Title: DPYSL3, Amidohydro-rel domain-containing protein, Gallus gallus

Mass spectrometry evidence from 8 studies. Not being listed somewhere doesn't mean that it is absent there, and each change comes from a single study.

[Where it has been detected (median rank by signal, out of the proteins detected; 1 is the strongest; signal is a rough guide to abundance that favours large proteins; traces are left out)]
  midbrain	#390 of 5800 (1 study)
  skeletal muscle	#230 of 1000 (1 study)
  bursa of Fabricius (Gallus gallus with Reticuloendotheliosis virus)	#570 of 5600 (1 study)
  embryonic fibroblasts	#510 of 2300 (1 study)
  chondrogenic micromass culture	#1400 of 5900 (1 study)
  liver	#1600 of 5300 (1 study)

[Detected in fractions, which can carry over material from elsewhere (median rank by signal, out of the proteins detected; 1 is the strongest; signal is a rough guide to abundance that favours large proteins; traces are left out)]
  pectoralis major muscle, sarcoplasmic reticulum	#230 of 1700 (1 study)

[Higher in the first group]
  day 15 vs day 1 of chondrogenic culture [chondrogenic micromass cultures from chicken embryonic limb bud chondroprogenitor cells]: 1.8-fold (n=3)
  day 6 vs day 1 of chondrogenic culture [chondrogenic micromass cultures from chicken embryonic limb bud chondroprogenitor cells]: 2.2-fold (n=3)

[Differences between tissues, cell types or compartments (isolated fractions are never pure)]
  migrasomes (collagen) vs cell body [Gallus gallus embryo cells]: 1.7-fold lower (n=3)
  migrasomes (trypsin) vs cell body [Gallus gallus embryo cells]: 1.9-fold lower (n=2)